Title: RPS4A Small ribosomal subunit protein eS4z in Arabidopsis thaliana

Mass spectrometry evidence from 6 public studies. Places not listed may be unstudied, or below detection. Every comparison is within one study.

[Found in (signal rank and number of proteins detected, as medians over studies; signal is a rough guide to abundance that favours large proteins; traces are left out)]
• seedling (Arabidopsis thaliana with Actinacidiphila bryophytorum) | no. 130 of 2400 (1 study)
• seedling (Arabidopsis thaliana with Actinacidiphila cocklensis) | no. 180 of 2400 (1 study)
• seed | no. 520 of 4600 (2 studies, 190 to 860)

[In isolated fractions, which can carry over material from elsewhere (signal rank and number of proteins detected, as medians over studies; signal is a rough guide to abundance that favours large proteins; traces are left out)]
• leaf, Golgi apparatus | no. 150 of 730 (1 study)
• shoot, thylakoids | no. 590 of 2600 (1 study)

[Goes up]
• 26 h vs 6 h after imbibition, in seeds of Arabidopsis thaliana Col-0: 1.7x (n=3)

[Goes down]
• 72 h vs 48 h after imbibition, in seeds of Arabidopsis thaliana Col-0: 1.7x (n=3)
• 150 mM NaCl for 2 days vs untreated, in Col-0, in seedlings of Arabidopsis thaliana Col-0: 1.7x (n=3)